# Chlamydomonas reinhardtii LhcI-5, Chlorophyll a-b binding protein, chloroplastic

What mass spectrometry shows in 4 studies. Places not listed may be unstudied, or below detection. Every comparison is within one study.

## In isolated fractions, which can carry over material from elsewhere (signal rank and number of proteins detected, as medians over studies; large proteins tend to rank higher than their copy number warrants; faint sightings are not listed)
cultured cells, thylakoids | #16 of 2200 (1 study)
chloroplasts, thylakoid membranes | #21 of 380 (1 study)
thylakoids, BN-PAGE gel region | #47 of 820 (1 study)
cultured cells, membranes | #93 of 1800 (1 study)

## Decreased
cultures of Chlamydomonas reinhardtii low-starch strain CC-4325 sta1-1 grown in TAP medium | 0.2 M NaCl for 18 h vs time-matched control without added NaCl | 1.5-fold (n=2)

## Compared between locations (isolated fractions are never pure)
chloroplast membrane fractions from Chlamydomonas reinhardtii cells | low-density membrane vs thylakoid membrane | 58-fold lower (n=2)